LRCH4 – Leucine-rich repeat and calponin homology domain-containing protein 4 in Homo sapiens (entries 1 to 218 of 437)

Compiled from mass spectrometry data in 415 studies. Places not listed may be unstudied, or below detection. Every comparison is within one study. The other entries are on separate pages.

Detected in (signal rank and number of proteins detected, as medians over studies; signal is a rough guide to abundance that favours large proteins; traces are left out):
  aortic smooth muscle cells | rank 830 of 5300 (1 study)
  spleen | rank 850 of 3200 (1 study)
  bronchoalveolar lavage fluid | rank 1200 of 4600 (1 study)
  naive T cells | rank 1300 of 5400 (1 study)
  blood neutrophils | rank 1100 of 3900 (8 studies, middle half 1000 to 1600)
  memory T cells | rank 1300 of 5500 (1 study)
  AML blasts | rank 1500 of 5800 (2 studies, 1200 to 1700)
  CD4+ T cells | rank 1700 of 7700 (3 studies, 1200 to 4100)
  CD8+ CAR-T cells | rank 1600 of 6400 (1 study)
  leukemic stem/progenitor cells | rank 1800 of 7800 (1 study)
  peripheral blood mononuclear cells | rank 1600 of 5900 (5 studies, 1500 to 2200)
  trophectoderm-like cells | rank 2000 of 8600 (1 study)
  THP-1 macrophages (Homo sapiens with Vaccinia virus) | rank 1800 of 7200 (1 study)
  conventional CD4+ T cells | rank 1200 of 3000 (1 study)
  regulatory T cells | rank 1300 of 3100 (1 study)
  CD3+ T cells | rank 1300 of 3100 (1 study)
  sputum | rank 1200 of 2600 (1 study)
  K029A cells | rank 1800 of 6300 (1 study)
  CD34+ hematopoietic stem/progenitor cells | rank 1900 of 7000 (1 study)
  RS4;11 cells | rank 1800 of 5800 (1 study)
  WM239A cells | rank 2000 of 7200 (1 study)
  ML-2 cells | rank 1800 of 5800 (1 study)
  Mono-Mac-6 cells | rank 1800 of 6000 (1 study)
  neutrophils | rank 1300 of 3000 (4 studies, 1100 to 1500)
  lung adenocarcinoma cells | rank 2100 of 7100 (2 studies, 1800 to 2300)
  iPSC-derived endothelial cells | rank 2000 of 6700 (1 study)
  NCI-H929 cells | rank 2300 of 8500 (1 study)
  OCI-AML5 cells | rank 1900 of 5900 (1 study)
  iPSC-derived macrophages | rank 2100 of 7200 (2 studies, 1600 to 2700)
  JeKo-1 cells | rank 1900 of 5500 (1 study)
  monocytes | rank 1500 of 3400 (2 studies, 1100 to 1900)
  THP-1 cells (Homo sapiens with Semliki Forest virus) | rank 1800 of 4900 (1 study)
  mobilized peripheral blood CD34+ cells | rank 2300 of 8300 (1 study)
  CD4+CCR6+ T cells | rank 1800 of 5000 (1 study)
  CD4+ CAR-T cells | rank 1900 of 5100 (1 study)
  HL-60 cells | rank 2000 of 5500 (4 studies, 880 to 2800)
  jejunal enterocytes | rank 2100 of 6200 (1 study)
  UT-7 cells | rank 2100 of 5900 (1 study)
  SKM-1 cells | rank 2100 of 6000 (1 study)
  monocyte-derived macrophages | rank 2100 of 5700 (7 studies, 1600 to 3100)
  EOL-1 cells | rank 2100 of 5900 (1 study)
  MUTZ-3 cells | rank 1800 of 4200 (1 study)
  HPAF-II cells | rank 1200 of 1900 (1 study)
  MRC-5 cells (Homo sapiens with Simian adenovirus Y25 with Severe acute respiratory syndrome coronavirus 2) | rank 2200 of 5900 (1 study)
  SU.86.86 cells | rank 2500 of 7900 (1 study)
  MV4-11 cells | rank 2300 of 6300 (6 studies, 1700 to 3600)
  TEX cells | rank 2400 of 6800 (1 study)
  ME-1 cells | rank 2200 of 5800 (1 study)
  MM6 cells | rank 2300 of 5900 (1 study)
  iPSC-derived microglia | rank 2400 of 6700 (2 studies, 1900 to 2900)
  OCI-AML2 cells | rank 2200 of 5200 (2 studies, 2000 to 2400)
  MRC-5 cells | rank 2300 of 5900 (1 study)
  mature monocyte-derived dendritic cells (Homo sapiens with human herpesvirus 2) | rank 1900 of 3800 (1 study)
  T cells | rank 1900 of 4000 (5 studies, 1700 to 2900)
  gingival crevicular fluid (Homo sapiens with microbial community) | rank 1500 of 2500 (1 study)
  monocyte-derived mature dendritic cells (Homo sapiens with Human alphaherpesvirus 2) | rank 1900 of 3900 (1 study)
  THP-1 macrophages | rank 2300 of 5500 (6 studies, 1600 to 3000)
  OE33 cells | rank 2100 of 4600 (2 studies, 1800 to 2400)
  OCI-AML3 cells | rank 2100 of 4300 (3 studies, 1400 to 2100)
  NB4 cells | rank 2200 of 4900 (2 studies, 1900 to 2600)
  pancreas | rank 2500 of 6200 (1 study)
  THP-1 cells | rank 2300 of 4800 (17 studies, middle half 1600 to 2600)
  intestinal epithelial cell monolayers | rank 2400 of 5500 (1 study)
  peripheral blood leukemia cells | rank 2500 of 5600 (3 studies, 2400 to 2600)
  jejunal mucosa | rank 2600 of 6400 (1 study)
  platelets | rank 1900 of 3500 (3 studies, 1900 to 2200)
  chronic lymphocytic leukemia cells | rank 2000 of 3800 (3 studies, 1800 to 2600)
  AML cells | rank 2500 of 5800 (4 studies, 2100 to 3500)
  MOLT-4 cells | rank 2400 of 5000 (1 study)
  tonsil | rank 2400 of 5000 (1 study)
  macrophages | rank 2000 of 3600 (2 studies, 1800 to 2300)
  PL-21 cells | rank 2600 of 5700 (1 study)
  mesenchymal stem cells | rank 2800 of 6900 (2 studies)
  monocyte-derived mature dendritic cells | rank 2100 of 3900 (1 study)
  SIG-M5 cells | rank 2600 of 5800 (1 study)
  jejunal enteroids | rank 2800 of 6700 (1 study)
  peripheral blood AML blasts | rank 2500 of 5500 (1 study)
  activated CD4+ T cells | rank 2000 of 3400 (1 study)
  451Lu cells | rank 2200 of 4000 (1 study)
  MOLM-13 cells | rank 2600 of 5800 (3 studies, 1700 to 3900)
  intestine | rank 1800 of 2600 (1 study)
  HAP1 cells | rank 2700 of 6300 (3 studies, 800 to 5800)
  Ramos cells | rank 2800 of 6700 (2 studies, 2500 to 3200)
  kidney | rank 1900 of 2900 (1 study)
  CD8+ T cells | rank 1800 of 2600 (1 study)
  EBC-1 cells | rank 2900 of 7100 (1 study)
  KG-1 cells | rank 2700 of 6000 (1 study)
  MM.1S cells | rank 2800 of 6400 (4 studies, 2000 to 4600)
  blood platelets | rank 2100 of 3700 (2 studies, 2000 to 2300)
  colon | rank 2700 of 5800 (2 studies, 1600 to 3800)
  microglia | rank 3000 of 7200 (1 study)
  SK-BR-3 cells | rank 2700 of 5600 (1 study)
  low-grade serous ovarian carcinoma cell lines | rank 2600 of 5500 (1 study)
  skin fibroblasts | rank 3100 of 7300 (2 studies, 2300 to 3800)
  monocytes (Homo sapiens with Zika virus) | rank 1900 of 2800 (1 study)
  liver metastasis | rank 3000 of 7000 (1 study)
  monocyte-derived mature dendritic cells (Homo sapiens with Human alphaherpesvirus 1) | rank 2200 of 3900 (1 study)
  vertebra | rank 2700 of 5700 (1 study)
  induced regulatory T cells | rank 2100 of 3500 (1 study)
  RC-K8 cells | rank 3200 of 7800 (1 study)
  pancreatic tumor | rank 3300 of 8200 (2 studies, 3200 to 3400)
  thymus | rank 2000 of 3100 (1 study)
  pelvis bone marrow | rank 2700 of 5500 (1 study)
  low-density neutrophils | rank 2100 of 3200 (1 study)
  pelvis | rank 2700 of 5400 (1 study)
  peripheral blood leukocytes | rank 2400 of 4100 (1 study)
  SNU-C5 cells (Homo sapiens with Escherichia coli) | rank 3600 of 9100 (1 study)
  OCI-Ly1 cells | rank 3400 of 7900 (1 study)
  MDA-MB-468 cells | rank 3100 of 6700 (3 studies, 2900 to 3600)
  colorectal tumor | rank 3800 of 10000 (1 study)
  placental villi | rank 2200 of 3200 (1 study)
  lung | rank 3600 of 8800 (3 studies, 2500 to 4200)
  Kasumi-1 cells | rank 2800 of 5200 (2 studies, 2700 to 2800)
  MEL202 R625G-DEG cells | rank 3400 of 7900 (1 study)
  MD55A3 cells | rank 3400 of 7700 (1 study)
  PLB-985 cells | rank 3000 of 5900 (1 study)
  N/TERT-1 keratinocytes | rank 3200 of 6900 (1 study)
  placental villi (Homo sapiens with Zika virus) | rank 2200 of 3200 (1 study)
  iPSC-derived neurons | rank 3500 of 8100 (3 studies, 1600 to 4600)
  skin organoid epidermis | rank 3300 of 7100 (1 study)
  GSC456 glioblastoma stem cells | rank 3300 of 7000 (1 study)
  KBM-7 cells | rank 3400 of 7500 (1 study)
  CD34+ bone marrow cells | rank 2500 of 4100 (1 study)
  placenta barrier model | rank 3300 of 7000 (1 study)
  induced hepatocytes | rank 3000 of 5900 (1 study)
  22Rv1 cells | rank 2800 of 4900 (3 studies, 2400 to 4200)
  testis | rank 3000 of 5700 (1 study)
  mature monocyte-derived dendritic cells | rank 2500 of 3800 (1 study)
  intermediate monocytes | rank 2600 of 4100 (1 study)
  SNU-C5 cells | rank 3600 of 8000 (1 study)
  HUVEC | rank 3600 of 7700 (2 studies, 2100 to 5100)
  acute myeloid leukemia cells | rank 2700 of 4300 (1 study)
  JJN-3 cells | rank 3800 of 8400 (1 study)
  U-937 cells | rank 3200 of 6100 (4 studies, 2800 to 3600)
  glioblastoma cells | rank 3900 of 8700 (2 studies, 3700 to 4000)
  HT-1080 cells | rank 3800 of 8500 (2 studies, 3200 to 4500)
  esophagus | rank 3200 of 6000 (1 study)
  breast tumor | rank 2900 of 4900 (3 studies, 2800 to 3300)
  MDA-MB-231 cells | rank 3400 of 6500 (10 studies, middle half 2800 to 3700)
  A549 cells (Homo sapiens with Influenza A virus) | rank 3900 of 8600 (1 study)
  SUM159PT cells | rank 3200 of 5600 (1 study)
  U1 cells (Homo sapiens with Human immunodeficiency virus 1) | rank 3400 of 6400 (1 study)
  lung tumor | rank 3200 of 5900 (2 studies, 2400 to 4100)
  iPSC-derived astrocytes | rank 3500 of 6900 (3 studies, 2500 to 4200)
  prostate cancer organoids | rank 3600 of 7100 (1 study)
  patient-derived tumoroids | rank 3500 of 6600 (1 study)
  melanoma | rank 3700 of 7400 (2 studies, 3200 to 4100)
  SD-1 cells | rank 3200 of 5700 (1 study)
  SEM cells | rank 3900 of 8100 (1 study)
  bronchial epithelial cells (Homo sapiens with Severe acute respiratory syndrome coronavirus 2) | rank 3100 of 5400 (1 study)
  U2OS cells | rank 3700 of 7600 (7 studies, 2700 to 5400)
  KYSE-270 cells | rank 3900 of 8300 (1 study)
  head and neck squamous cell carcinoma tumor | rank 4100 of 9200 (1 study)
  cholangiocytes | rank 3800 of 7500 (1 study)
  SK-MEL-28 cells | rank 4600 of 11000 (1 study)
  DLD-1 cells | rank 3200 of 5200 (4 studies, 1800 to 5900)
  intestinal organoid monolayers (Homo sapiens with microbial community) | rank 3500 of 6300 (1 study)
  enteroids | rank 3500 of 6300 (1 study)
  hepatic stellate cells | rank 3500 of 6400 (1 study)
  vertebra bone marrow | rank 3300 of 5400 (1 study)
  bronchial epithelial cells | rank 3300 of 5500 (1 study)
  bronchial epithelial cells (Homo sapiens with Severe acute respiratory syndrome-related coronavirus) | rank 3300 of 5400 (1 study)
  MDA-MB-231-LM2 cells | rank 3300 of 5600 (1 study)
  induced pluripotent stem cells | rank 4000 of 8000 (9 studies, middle half 2700 to 4500)
  luminal progenitor cells | rank 3400 of 5800 (1 study)
  organotypic epidermis | rank 3700 of 6700 (1 study)
  LGG275 astrocytoma cells | rank 3300 of 5300 (1 study)
  T47D cells | rank 3400 of 5600 (1 study)
  colorectal adenoma | rank 3600 of 6300 (2 studies, 3100 to 4100)
  A375 cells | rank 4000 of 8000 (3 studies, 3100 to 5600)
  soleus muscle | rank 3500 of 5800 (1 study)
  K562 cells | rank 3900 of 7300 (11 studies, middle half 3700 to 4200)
  neural progenitor cells | rank 4000 of 7500 (2 studies, 2900 to 5000)
  SH-SY5Y cells | rank 4200 of 8400 (9 studies, middle half 4000 to 4700)
  bone marrow plasma cells | rank 3600 of 5900 (1 study)
  SaOS-2 cells | rank 3900 of 7000 (1 study)
  BT-20 cells | rank 4200 of 8100 (1 study)
  skull | rank 3300 of 5100 (1 study)
  Hs 578T cells | rank 3600 of 5800 (1 study)
  SET-2 cells | rank 3600 of 5900 (1 study)
  colorectal cancer organoids | rank 3700 of 6200 (1 study)
  MCF-7 cells | rank 4200 of 8000 (6 studies, 2700 to 4400)
  1321N1 cells | rank 4900 of 11000 (1 study)
  Huh7 cells | rank 4000 of 7400 (7 studies, 3600 to 4800)
  kidney tubular epithelial cells | rank 4500 of 9200 (1 study)
  anterior lens capsule | rank 3500 of 5500 (1 study)
  SW1990 cells | rank 4000 of 7000 (1 study)
  H1299 cells | rank 4100 of 7500 (2 studies, 3000 to 5200)
  adrenal gland | rank 4000 of 6900 (2 studies, 3900 to 4000)
  embryoid bodies | rank 4700 of 9500 (1 study)
  HFFF2 cells (Homo sapiens with Human betaherpesvirus 5) | rank 3900 of 6800 (1 study)
  SW1463 cells | rank 4400 of 8600 (1 study)
  HepG2 cells | rank 4300 of 8200 (9 studies, middle half 3400 to 4900)
  LS180 cells | rank 5000 of 11000 (1 study)
  COR-L24 cells | rank 4400 of 8500 (1 study)
  GAMG cells | rank 4100 of 7400 (1 study)
  Caco-2 cells | rank 3500 of 5200 (1 study)
  ovarian tumor | rank 4100 of 7300 (1 study)
  exocrine pancreas | rank 3700 of 5800 (2 studies, 3200 to 4100)
  TIG-3 cells | rank 4000 of 6700 (1 study)
  cultured cancer cells | rank 4500 of 8300 (1 study)
  HT-29 cells | rank 4700 of 9100 (3 studies, 4700 to 5700)
  craniopharyngioma | rank 3600 of 5300 (1 study)
  A-498 cells | rank 4200 of 7400 (1 study)
  fibroblasts (Homo sapiens with human cytomegalovirus) | rank 4000 of 6600 (1 study)
  BT-474 cells | rank 4300 of 7700 (2 studies, 3200 to 5500)
  MCF10A cells | rank 4100 of 6800 (4 studies, 3200 to 6000)
  giant cell tumor of bone cells | rank 4200 of 7000 (1 study)
  pancreatic islets | rank 4200 of 6900 (1 study)
  hTERT RPE-1 cells | rank 4400 of 7800 (2 studies, 3400 to 5500)
  iPSC-derived cardiomyocytes | rank 4700 of 8800 (2 studies, 4600 to 4800)
  PC-3 cells | rank 4400 of 7500 (4 studies, 3900 to 6100)
  HMy2.C1R cells | rank 4400 of 7700 (1 study)
  D283 Med cells | rank 4900 of 9600 (1 study)
  cultured breast cell line | rank 4200 of 6900 (1 study)
  liver sinusoidal endothelial cells | rank 4200 of 6800 (1 study)
  pancreatic neuroendocrine neoplasm | rank 4200 of 7000 (1 study)
  U-87 MG cells | rank 4400 of 7400 (1 study)